Title: JEQ12_010834, Tubulin beta chain in Ovis aries [A0A836CSL2]

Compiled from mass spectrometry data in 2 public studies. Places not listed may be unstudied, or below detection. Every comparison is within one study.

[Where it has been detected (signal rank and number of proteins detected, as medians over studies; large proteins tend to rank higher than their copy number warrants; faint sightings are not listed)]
liver	no. 230 of 4800 (1 study)

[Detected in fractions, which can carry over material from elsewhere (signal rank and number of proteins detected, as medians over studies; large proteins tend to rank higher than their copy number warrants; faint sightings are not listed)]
amniotic epithelial cells, culture medium	no. 510 of 2400 (1 study)
amniotic epithelial cells, microvesicle-depleted culture medium	no. 520 of 2100 (1 study)